At2g34930 – Disease resistance family protein / LRR family protein, Arabidopsis thaliana

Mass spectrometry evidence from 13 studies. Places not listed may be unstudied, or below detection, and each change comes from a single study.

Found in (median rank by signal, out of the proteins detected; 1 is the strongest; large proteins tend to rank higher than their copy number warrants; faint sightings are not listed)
• whole plant  rank 2800 of 10000 (1 study)
• shoot  rank 2500 of 6100 (2 studies, 1800 to 3300)
• root  rank 3400 of 7300 (2 studies, 1600 to 5200)
• seedling  rank 3500 of 6200 (4 studies, 2800 to 4700)

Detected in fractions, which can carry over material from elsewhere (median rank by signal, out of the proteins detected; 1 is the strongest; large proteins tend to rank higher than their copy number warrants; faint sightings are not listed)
• leaf apoplast, apoplastic fluid (Arabidopsis thaliana with Albugo laibachii)  rank 62 of 2000 (1 study)
• leaf apoplast, apoplastic fluid (Arabidopsis thaliana with Albugo candida)  rank 78 of 2000 (1 study)
• leaf apoplast, apoplastic fluid  rank 70 of 1400 (2 studies, 58 to 82)
• rosette, apoplast  rank 120 of 820 (1 study)
• leaf, cell wall  rank 390 of 2300 (1 study)

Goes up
• cold acclimation vs non-acclimated, in apoplastic cell wall-associated proteins extracted with CaCl2 from rosettes of Arabidopsis thaliana accession Col-0: 1.5x (n=4)
• imbibed (48 h) vs after-ripened seeds, monosomal fraction, in seeds of Arabidopsis thaliana accession Col-0: quantified only in Col IM mono (n=3)
• 150 mM NaCl for 2 days vs untreated, in Col-0, in seedlings of Arabidopsis thaliana Col-0: 2.5x (n=3)

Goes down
• Cvi-0 vs Col-0, imbibed seeds, monosomal fraction, in seeds of Arabidopsis thaliana accession Cvi-0 vs seeds of Arabidopsis thaliana accession Col-0: 4.4x (n=3)
• 72 h white light vs 0 h (etiolated), in whole seedlings of Arabidopsis thaliana Col-0 grown 3 days in the dark: 2.3x (n=3)
• 96 h white light vs 0 h (etiolated), in whole seedlings of Arabidopsis thaliana Col-0 grown 3 days in the dark: 3.4x (n=3)